# Rattus norvegicus Carmil1 – Capping protein regulator and myosin 1 linker 1

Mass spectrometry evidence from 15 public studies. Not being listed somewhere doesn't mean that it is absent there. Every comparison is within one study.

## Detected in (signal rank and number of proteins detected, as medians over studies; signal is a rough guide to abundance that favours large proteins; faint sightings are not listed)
Sertoli cells | no. 540 of 4400 (1 study)
spermatids | no. 640 of 4200 (1 study)
spermatocytes | no. 790 of 4300 (1 study)
neurointermediate lobe of pituitary | no. 1900 of 7400 (2 studies, 1800 to 2100)
testis | no. 2000 of 4400 (2 studies, 1900 to 2100)
frontal cortex | no. 2600 of 6700 (1 study)
heart primordium | no. 3000 of 7200 (1 study)
INS-1E cells | no. 3800 of 10000 (1 study)
spinal cord | no. 3100 of 6700 (2 studies, 3100 to 3200)
kidney | no. 3300 of 7300 (3 studies, 3200 to 3400)
cerebellum molecular layer | no. 3100 of 5100 (1 study)
medial amygdala | no. 3100 of 4500 (1 study)
cerebellar white matter | no. 3200 of 4900 (1 study)
primitive heart tube | no. 4100 of 7100 (1 study)
cultured neuronal cells | no. 3900 of 6300 (1 study)

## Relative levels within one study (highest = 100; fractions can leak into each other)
testis 100, kidney 44, lung 38
fractions of INS-1E cells: cytoplasm 100, whole 54, membranes 44, nucleus 16

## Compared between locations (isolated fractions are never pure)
nucleus vs total lysate [Rattus norvegicus INS-1E cells]: 3.4× lower (n=3)
testis vs kidney [Rattus norvegicus]: 2.3× higher (n=4)